## Glycine max Ribosomal protein L13a (LOC100499978)

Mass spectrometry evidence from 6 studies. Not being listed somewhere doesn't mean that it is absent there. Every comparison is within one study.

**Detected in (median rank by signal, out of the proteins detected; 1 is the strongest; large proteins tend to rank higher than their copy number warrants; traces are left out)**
- radicle [#230 of 3100 (1 study)]
- leaf [#490 of 4500 (2 studies, 420 to 550)]
- alternative protein food [#600 of 4300 (1 study)]
- root [#970 of 5500 (1 study)]
- seed [#1300 of 3500 (1 study)]

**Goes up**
- roots including hypocotyl of 4-day-old soybean seedlings, flooding-tolerant mutant line | flooding (2 days) vs non-flooded, in mutant line | 1.8-fold (n=3)